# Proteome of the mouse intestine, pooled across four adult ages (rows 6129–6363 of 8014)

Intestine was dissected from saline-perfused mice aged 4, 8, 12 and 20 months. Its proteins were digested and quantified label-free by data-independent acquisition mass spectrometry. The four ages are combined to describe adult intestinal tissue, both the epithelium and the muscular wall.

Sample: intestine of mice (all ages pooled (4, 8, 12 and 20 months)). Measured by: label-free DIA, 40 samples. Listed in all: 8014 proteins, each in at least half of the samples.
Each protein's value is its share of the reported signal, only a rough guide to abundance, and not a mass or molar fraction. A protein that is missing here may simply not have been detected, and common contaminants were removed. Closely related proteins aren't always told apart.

| gene name | protein name | amount (ppm) | seen in |
| --- | --- | --- | --- |
| Uqcc4 | Ubiquinol-cytochrome c reductase complex assembly factor 4 | 4.4 | 34/40 |
| Gpc1 | Glypican-1 | 4.4 | 40/40 |
| Mndal | Myeloid cell nuclear differentiation antigen-like protein | 4.4 | 39/40 |
| Chlsn | Cholesin | 4.4 | 40/40 |
| Ctu1 | Cytoplasmic tRNA 2-thiolation protein 1 | 4.4 | 39/40 |
| Mnat1 | CDK-activating kinase assembly factor MAT1 | 4.4 | 40/40 |
| Pcnt | Pericentrin | 4.4 | 40/40 |
| Srd5a3 | Polyprenal reductase | 4.4 | 40/40 |
| Ccny | Cyclin-Y | 4.4 | 40/40 |
| Slc25a17 | Peroxisomal membrane protein PMP34 | 4.4 | 38/40 |
| Abhd4 | (Lyso)-N-acylphosphatidylethanolamine lipase | 4.4 | 39/40 |
| Raf1 | RAF proto-oncogene serine/threonine-protein kinase | 4.4 | 39/40 |
| Snap91 | Clathrin coat assembly protein AP180 | 4.4 | 35/40 |
| Ddx56 | Probable ATP-dependent RNA helicase DDX56 | 4.4 | 40/40 |
| Sfr1 | Swi5-dependent recombination DNA repair protein 1 homolog | 4.4 | 40/40 |
| Ankrd44 | Serine/threonine-protein phosphatase 6 regulatory ankyrin repeat subunit B | 4.4 | 40/40 |
| H2-M3 | Histocompatibility 2, M region locus 3 | 4.4 | 28/40 |
| Pus10 | tRNA pseudouridine synthase Pus10 | 4.4 | 37/40 |
| A4gnt | Alpha-1,4-N-acetylglucosaminyltransferase | 4.4 | 24/40 |
| Tbc1d2 | TBC1 domain family member 2A | 4.4 | 40/40 |
| Ubr3 | E3 ubiquitin-protein ligase UBR3 | 4.4 | 40/40 |
| Mdn1 | Midasin | 4.4 | 40/40 |
| Unc5cl | UNC5C-like protein | 4.4 | 38/40 |
| Nemp1 | Nuclear envelope integral membrane protein 1 | 4.4 | 40/40 |
| Ddr1 | Epithelial discoidin domain-containing receptor 1 | 4.3 | 38/40 |
| Fam76b | Protein FAM76B | 4.3 | 40/40 |
| Ipo8 | Importin-8 | 4.3 | 40/40 |
| Pja1 | E3 ubiquitin-protein ligase Praja-1 | 4.3 | 39/40 |
| Cxxc1 | CXXC-type zinc finger protein 1 | 4.3 | 39/40 |
| Tcn2 | Transcobalamin-2 | 4.3 | 38/40 |
| Ngp | Neutrophilic granule protein | 4.3 | 34/40 |
| Exosc3 | Exosome complex component RRP40 | 4.3 | 40/40 |
| Elavl2/Elavl3/Elavl4 | ELAV-like protein 2 | 4.3 | 40/40 |
| Pten | Phosphatidylinositol 3,4,5-trisphosphate 3-phosphatase and dual-specificity protein phosphatase PTEN | 4.3 | 40/40 |
| Cuedc2 | CUE domain-containing protein 2 | 4.3 | 40/40 |
| Rab24 | Ras-related protein Rab-24 | 4.3 | 40/40 |
| Oma1 | Metalloendopeptidase OMA1, mitochondrial | 4.3 | 40/40 |
| Rwdd2b | RWD domain-containing protein 2B | 4.3 | 39/40 |
| Tars3 | Threonine--tRNA ligase 2, cytoplasmic | 4.3 | 38/40 |
| Pcf11 | Pre-mRNA cleavage complex 2 protein Pcf11 | 4.3 | 40/40 |
| Abcb11 | Bile salt export pump | 4.3 | 40/40 |
| Ighv9-3 | Immunoglobulin heavy variable V9-3 | 4.3 | 40/40 |
| Arhgap35 | Rho GTPase-activating protein 35 | 4.3 | 40/40 |
| Plcb1 | 1-phosphatidylinositol 4,5-bisphosphate phosphodiesterase beta-1 | 4.3 | 40/40 |
| Duoxa2 | Dual oxidase maturation factor 2 | 4.3 | 30/40 |
| Hpd | 4-hydroxyphenylpyruvate dioxygenase | 4.3 | 38/40 |
| Ddx54 | ATP-dependent RNA helicase DDX54 | 4.3 | 40/40 |
| Kcnab2 | Voltage-gated potassium channel subunit beta-2 | 4.3 | 40/40 |
| Osbpl7 | Oxysterol-binding protein | 4.3 | 40/40 |
| Exoc6 | Exocyst complex component 6 | 4.3 | 40/40 |
| Acbd6 | Acyl-CoA-binding domain-containing protein 6 | 4.3 | 40/40 |
| Abi3 | ABI gene family member 3 | 4.3 | 35/40 |
| Ints2 | Integrator complex subunit 2 | 4.3 | 40/40 |
| Wdr74 | WD repeat-containing protein 74 | 4.3 | 36/40 |
| Malsu1 | Mitochondrial assembly of ribosomal large subunit protein 1 | 4.3 | 36/40 |
| Cln5 | Bis(monoacylglycero)phosphate synthase CLN5 | 4.3 | 40/40 |
| Atg2b | Autophagy-related protein 2 homolog B | 4.3 | 40/40 |
| Oard1 | ADP-ribose glycohydrolase OARD1 | 4.2 | 40/40 |
| Sh3d19 | SH3 domain-containing protein 19 | 4.2 | 38/40 |
| Cpeb2 | Cytoplasmic polyadenylation element-binding protein 2 | 4.2 | 40/40 |
| Nras | GTPase NRas | 4.2 | 32/40 |
| Ccdc137 | Coiled-coil domain-containing protein 137 | 4.2 | 36/40 |
| Pdcd2 | Programmed cell death protein 2 | 4.2 | 40/40 |
| Acot1 | Acyl-coenzyme A thioesterase 1 | 4.2 | 37/40 |
| Stx2 | Syntaxin-2 | 4.2 | 40/40 |
| Hk3 | Hexokinase-3 | 4.2 | 40/40 |
| Wipf3 | WAS/WASL-interacting protein family member 3 | 4.2 | 39/40 |
| Mau2 | MAU2 chromatid cohesion factor homolog | 4.2 | 40/40 |
| Csnk1g1 | Casein kinase I isoform gamma-1 | 4.2 | 40/40 |
| Sowaha | Ankyrin repeat domain-containing protein SOWAHA | 4.2 | 38/40 |
| Reg2 | Lithostathine-2 | 4.2 | 25/40 |
| Cwh43 | PGAP2-interacting protein | 4.2 | 39/40 |
| Ngb | Neuroglobin | 4.2 | 39/40 |
| Efhc2 | EF-hand domain-containing family member C2 | 4.2 | 40/40 |
| Pex26 | Peroxisome assembly protein 26 | 4.2 | 28/40 |
| Igsf3 | Immunoglobulin superfamily member 3 | 4.2 | 40/40 |
| Baiap2 | BAR/IMD domain-containing adapter protein 2 | 4.2 | 40/40 |
| Rai14 | Ankycorbin | 4.2 | 40/40 |
| Plet1 | Placenta-expressed transcript 1 protein | 4.2 | 34/40 |
| Champ1 | Chromosome alignment-maintaining phosphoprotein 1 | 4.2 | 40/40 |
| Fbxw11 | F-box/WD repeat-containing protein 11 | 4.2 | 31/40 |
| Exoc3l2 | Exocyst complex component 3-like 2 | 4.2 | 38/40 |
| Rims1 | Regulating synaptic membrane exocytosis protein 1 | 4.2 | 33/40 |
| Rint1 | RAD50-interacting protein 1 | 4.2 | 40/40 |
| Dbh | Dopamine beta-hydroxylase | 4.2 | 30/40 |
| Pag1 | Phosphoprotein associated with glycosphingolipid-enriched microdomains 1 | 4.1 | 39/40 |
| Rab11fip5 | Rab11 family-interacting protein 5 | 4.1 | 40/40 |
| Maf1 | Repressor of RNA polymerase III transcription MAF1 homolog | 4.1 | 37/40 |
| Atg2a | Autophagy-related protein 2 homolog A | 4.1 | 40/40 |
| Ankib1 | Ankyrin repeat and IBR domain-containing protein 1 | 4.1 | 40/40 |
| Paip2 | Polyadenylate-binding protein-interacting protein 2 | 4.1 | 39/40 |
| Cd6 | T-cell differentiation antigen CD6 | 4.1 | 32/40 |
| B3galt6 | Beta-1,3-galactosyltransferase 6 | 4.1 | 40/40 |
| Leprot | Leptin receptor gene-related protein | 4.1 | 38/40 |
| Slc35e1 | Solute carrier family 35 member E1 | 4.1 | 40/40 |
| Sap30 | Histone deacetylase complex subunit SAP30 | 4.1 | 38/40 |
| Dock9 | Dedicator of cytokinesis protein 9 | 4.1 | 40/40 |
| Otulin | Ubiquitin thioesterase otulin | 4.1 | 40/40 |
| Ccdc28a | Coiled-coil domain-containing 28A | 4.1 | 40/40 |
| Nbn | Nibrin | 4.1 | 40/40 |
| Ercc4 | DNA repair endonuclease XPF | 4.1 | 40/40 |
| Map4k3 | Mitogen-activated protein kinase kinase kinase kinase 3 | 4.1 | 38/40 |
| Fbxo42 | F-box only protein 42 | 4.1 | 39/40 |
| Ca8 | Carbonic anhydrase-related protein | 4.1 | 31/40 |
| Adgrg3 | Adhesion G protein-coupled receptor G3 | 4.1 | 40/40 |
| Utp14a | U3 small nucleolar RNA-associated protein 14 homolog A | 4.1 | 40/40 |
| Zfp869 | Zinc finger protein 869 | 4.1 | 36/40 |
| Agap1 | Arf-GAP with GTPase, ANK repeat and PH domain-containing protein 1 | 4.1 | 40/40 |
| Atn1 | Atrophin-1 | 4.1 | 35/40 |
| Pias4 | E3 SUMO-protein ligase PIAS4 | 4.1 | 40/40 |
| Trip4 | Activating signal cointegrator 1 | 4.1 | 40/40 |
| Dnajb14 | DnaJ homolog subfamily B member 14 | 4.1 | 40/40 |
| Selenoi | Ethanolaminephosphotransferase 1 | 4.1 | 37/40 |
| Thrsp | Thyroid hormone-inducible hepatic protein | 4.1 | 36/40 |
| Nle1 | Notchless protein homolog 1 | 4.1 | 38/40 |
| Arhgap42 | Rho GTPase-activating protein 42 | 4.1 | 38/40 |
| Ncaph | Condensin complex subunit 2 | 4.1 | 40/40 |
| Zc3h7a | Zinc finger CCCH type-containing 7 A | 4.1 | 40/40 |
| Pi4kb | Phosphatidylinositol 4-kinase beta | 4.1 | 40/40 |
| Dph2 | 2-(3-amino-3-carboxypropyl)histidine synthase subunit 2 | 4.1 | 40/40 |
| Pbld1 | Phenazine biosynthesis-like domain-containing protein 1 | 4.1 | 36/40 |
| Erich5 | Glutamate-rich protein 5 | 4.1 | 25/40 |
| Rbms2 | RNA-binding motif, single-stranded-interacting protein 2 | 4.1 | 38/40 |
| Bcor | BCL-6 corepressor | 4 | 40/40 |
| Tuft1 | Tuftelin | 4 | 33/40 |
| Pwp2 | Periodic tryptophan protein 2 homolog | 4 | 40/40 |
| Samd4b | Protein Smaug homolog 2 | 4 | 40/40 |
| Med1 | Mediator of RNA polymerase II transcription subunit 1 | 4 | 40/40 |
| Elp4 | Elongator complex protein 4 | 4 | 40/40 |
| Nmt2 | Glycylpeptide N-tetradecanoyltransferase 2 | 4 | 40/40 |
| Brd9 | Bromodomain-containing protein 9 | 4 | 40/40 |
| Apba3 | Amyloid-beta A4 precursor protein-binding family A member 3 | 4 | 28/40 |
| Pmm1 | Phosphomannomutase 1 | 4 | 40/40 |
| Ormdl1 | ORM1-like protein 1 | 4 | 31/40 |
| Gng11 | Guanine nucleotide-binding protein G(I)/G(S)/G(O) subunit gamma-11 | 4 | 40/40 |
| Gcfc2 | Intron Large complex component GCFC2 | 4 | 40/40 |
| Ugt2b35 | UDP-glucuronosyltransferase | 4 | 33/40 |
| Galc | Galactocerebrosidase | 4 | 29/40 |
| Myo1g | Unconventional myosin-Ig | 4 | 40/40 |
| Rap1gap2 | Rap1 GTPase-activating protein 2 | 4 | 40/40 |
| Inf2 | Inverted formin-2 | 4 | 39/40 |
| Smg9 | Nonsense-mediated mRNA decay factor SMG9 | 4 | 39/40 |
| Dhx57 | Putative ATP-dependent RNA helicase DHX57 | 4 | 38/40 |
| Cd5 | T-cell surface glycoprotein CD5 | 4 | 39/40 |
| Tbc1d2b | TBC1 domain family member 2B | 4 | 40/40 |
| Cic | Protein capicua homolog | 4 | 40/40 |
| Znrf2 | E3 ubiquitin-protein ligase ZNRF2 | 4 | 35/40 |
| Dip2c | Dip2c protein | 4 | 38/40 |
| Llgl1 | Lethal(2) giant larvae protein homolog 1 | 4 | 34/40 |
| Ncoa4 | Nuclear receptor coactivator 4 | 4 | 32/40 |
| Upf3b | UPF3 regulator of nonsense transcripts homolog B (yeast) | 4 | 40/40 |
| Egln1 | Egl nine homolog 1 | 4 | 40/40 |
| 5730455P16Rik | RIKEN cDNA 5730455P16 gene | 4 | 40/40 |
| Gsdmc3 | Gasdermin-C3 | 4 | 29/40 |
| Eepd1 | Endonuclease/exonuclease/phosphatase family domain-containing protein 1 | 4 | 40/40 |
| Aktip | AKT-interacting protein | 4 | 40/40 |
| Kdm5c | Lysine-specific demethylase 5C | 3.9 | 40/40 |
| Hyal2 | Hyaluronidase-2 | 3.9 | 40/40 |
| Rnf167 | E3 ubiquitin-protein ligase RNF167 | 3.9 | 38/40 |
| Smim11 | Small integral membrane protein 11 | 3.9 | 40/40 |
| Trrap | Transformation/transcription domain-associated protein | 3.9 | 40/40 |
| Dhx37 | DEAH (Asp-Glu-Ala-His) box polypeptide 37 | 3.9 | 35/40 |
| Rtf2 | Replication termination factor 2 | 3.9 | 40/40 |
| Cdh2 | Cadherin-2 | 3.9 | 40/40 |
| Ube2d2b | Ubiquitin-conjugating enzyme E2 D2B | 3.9 | 33/40 |
| Rab3c | Ras-related protein Rab-3C | 3.9 | 40/40 |
| BC016579 | cDNA sequence, BC016579 | 3.9 | 40/40 |
| Plxna1 | Plexin-A1 | 3.9 | 40/40 |
| Nckap1l | Nck-associated protein 1-like | 3.9 | 40/40 |
| Mettl13 | eEF1A lysine and N-terminal methyltransferase | 3.9 | 40/40 |
| Leng8 | Leukocyte receptor cluster member 8 homolog | 3.9 | 40/40 |
| Wdr46 | WD repeat-containing protein 46 | 3.9 | 40/40 |
| Tia1 | Cytotoxic granule associated RNA binding protein TIA1 | 3.9 | 40/40 |
| 2410004B18Rik | RIKEN cDNA 2410004B18 gene | 3.9 | 38/40 |
| Nop14 | Nucleolar protein 14 | 3.9 | 40/40 |
| Idnk | Probable gluconokinase | 3.9 | 40/40 |
| Renbp | N-acylglucosamine 2-epimerase | 3.9 | 40/40 |
| Slco2b1 | Solute carrier organic anion transporter family member 2B1 | 3.9 | 40/40 |
| Pgghg | Protein-glucosylgalactosylhydroxylysine glucosidase | 3.9 | 40/40 |
| Rpusd2 | Pseudouridylate synthase RPUSD2 | 3.9 | 40/40 |
| Gpatch1 | G patch domain-containing protein 1 | 3.9 | 40/40 |
| Prrc2b | Protein PRRC2B | 3.9 | 36/40 |
| Smim14 | Small integral membrane protein 14 | 3.9 | 40/40 |
| Serpina10 | Protein Z-dependent protease inhibitor | 3.9 | 40/40 |
| Plppr2 | Phospholipid phosphatase-related protein type 2 | 3.9 | 34/40 |
| Snap47 | Synaptosomal-associated protein 47 | 3.9 | 38/40 |
| Pbx1 | Pre-B-cell leukemia transcription factor 1 | 3.9 | 39/40 |
| Ppil4 | Peptidyl-prolyl cis-trans isomerase-like 4 | 3.9 | 39/40 |
| Trmt1 | tRNA (guanine(26)-N(2))-dimethyltransferase | 3.9 | 40/40 |
| Slc28a2 | Sodium/nucleoside cotransporter 2 | 3.9 | 36/40 |
| Ints14 | Integrator complex subunit 14 | 3.9 | 40/40 |
| Rb1 | Retinoblastoma-associated protein | 3.8 | 39/40 |
| Zhx3 | Zinc fingers and homeoboxes protein 3 | 3.8 | 40/40 |
| Sp1 | Transcription factor Sp1 | 3.8 | 40/40 |
| Acacb | Acetyl-CoA carboxylase 2 | 3.8 | 40/40 |
| Cblif | Cobalamin binding intrinsic factor | 3.8 | 36/40 |
| Qtrt2 | Queuine tRNA-ribosyltransferase accessory subunit 2 | 3.8 | 40/40 |
| F9 | Coagulation factor IX | 3.8 | 40/40 |
| Pip5k1c | Phosphatidylinositol 4-phosphate 5-kinase type-1 gamma | 3.8 | 39/40 |
| Lipt1 | Lipoyl amidotransferase LIPT1, mitochondrial | 3.8 | 36/40 |
| Med14 | Mediator of RNA polymerase II transcription subunit 14 | 3.8 | 40/40 |
| Twsg1 | Twisted gastrulation protein homolog 1 | 3.8 | 40/40 |
| Dvl2 | Segment polarity protein dishevelled homolog DVL-2 | 3.8 | 40/40 |
| Ydjc | Carbohydrate deacetylase | 3.8 | 40/40 |
| Pik3ap1 | Phosphoinositide 3-kinase adapter protein 1 | 3.8 | 40/40 |
| Gtpbp8 | GTP-binding protein 8 | 3.8 | 34/40 |
| Cyld | Ubiquitin carboxyl-terminal hydrolase CYLD | 3.8 | 40/40 |
| Bptf | Bromodomain PHD finger transcription factor | 3.8 | 40/40 |
| Fv4 | Retrovirus-related Env polyprotein from Fv-4 locus | 3.8 | 40/40 |
| Cmc4 | Cx9C motif-containing protein 4 | 3.8 | 40/40 |
| Rybp | RING1 and YY1-binding protein | 3.8 | 36/40 |
| Serinc1 | Serine incorporator 1 | 3.8 | 40/40 |
| Tmem260 | Protein O-mannosyl-transferase TMEM260 | 3.8 | 40/40 |
| Ttyh2 | Protein tweety homolog 2 | 3.8 | 40/40 |
| Fkbp7 | Peptidyl-prolyl cis-trans isomerase FKBP7 | 3.8 | 40/40 |
| Atg16l1 | Autophagy-related protein 16-1 | 3.8 | 40/40 |
| Arhgap23 | Rho GTPase-activating protein 23 | 3.8 | 21/40 |
| Abhd10 | Palmitoyl-protein thioesterase ABHD10, mitochondrial | 3.8 | 40/40 |
| Smg5 | Nonsense-mediated mRNA decay factor SMG5 | 3.8 | 40/40 |
| Wdfy4 | WD repeat- and FYVE domain-containing protein 4 | 3.8 | 40/40 |
| Terf2ip | Telomeric repeat-binding factor 2-interacting protein 1 | 3.8 | 40/40 |
| Fam89b | Leucine repeat adapter protein 25 | 3.8 | 38/40 |
| Epsti1 | Epithelial-stromal interaction protein 1 | 3.8 | 37/40 |
| Lin37 | Protein lin-37 homolog | 3.8 | 37/40 |
| Adamtsl4 | ADAMTS-like protein 4 | 3.8 | 40/40 |
| Gramd4 | GRAM domain-containing protein 4 | 3.8 | 40/40 |
| Bhlha15 | Class A basic helix-loop-helix protein 15 | 3.8 | 22/40 |
| Fhit | Bis(5'-adenosyl)-triphosphatase | 3.8 | 36/40 |
| Il1rap | Interleukin-1 receptor accessory protein | 3.8 | 38/40 |
| Igkv8-19 | Immunoglobulin kappa variable 8-19 | 3.8 | 40/40 |
| Fstl1 | Follistatin-related protein 1 | 3.8 | 40/40 |
| Vps41 | Vacuolar protein sorting-associated protein 41 homolog | 3.8 | 40/40 |
| Zgpat | Zinc finger CCCH-type with G patch domain-containing protein | 3.8 | 40/40 |
| Aplf | Aprataxin and PNK-like factor | 3.8 | 40/40 |
| Bach1 | Transcription regulator protein BACH1 | 3.7 | 40/40 |